Obp2a, Odorant-binding protein 2a in Mus musculus

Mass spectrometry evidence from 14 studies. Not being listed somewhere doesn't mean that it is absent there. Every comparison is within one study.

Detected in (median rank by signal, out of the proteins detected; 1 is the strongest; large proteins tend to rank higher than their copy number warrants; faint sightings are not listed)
oral lavage [#5 of 200 (1 study)]
saliva [#21 of 2700 (1 study)]
urine [#110 of 600 (6 studies, 53 to 170)]
tear fluid [#170 of 1300 (2 studies, 95 to 250)]
feces (microbial community with Mus musculus) [#400 of 750 (1 study)]
feces [#530 of 990 (1 study)]

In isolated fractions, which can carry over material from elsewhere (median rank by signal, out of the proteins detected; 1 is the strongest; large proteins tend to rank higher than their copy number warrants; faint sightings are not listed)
feces, extracellular proteins (Mus musculus with microbial community) [#110 of 370 (1 study)]

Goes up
2 weeks of hormone pellet vs before treatment [urine of mice]: 2.1-fold (n=8)

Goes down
24 h 2D culture of primary hepatocytes vs whole liver [primary hepatocytes isolated from liver of adult male C57BL/6NTac mice and 2D-cultured vs liver of adult male C57BL/6NTac mice]: quantified only in Liver (n=8)